## LOC100536182 – Ras-related protein Rab-25 in Danio rerio

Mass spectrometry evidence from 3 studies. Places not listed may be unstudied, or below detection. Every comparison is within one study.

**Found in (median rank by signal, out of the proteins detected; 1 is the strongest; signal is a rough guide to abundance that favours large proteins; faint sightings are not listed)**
* PAC2 cells — #370 of 6400 (1 study)
* embryo — #430 of 1500 (1 study)

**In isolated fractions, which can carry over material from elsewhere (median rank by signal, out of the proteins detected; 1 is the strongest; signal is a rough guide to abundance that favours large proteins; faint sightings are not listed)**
* lens, nucleus — #420 of 1500 (1 study)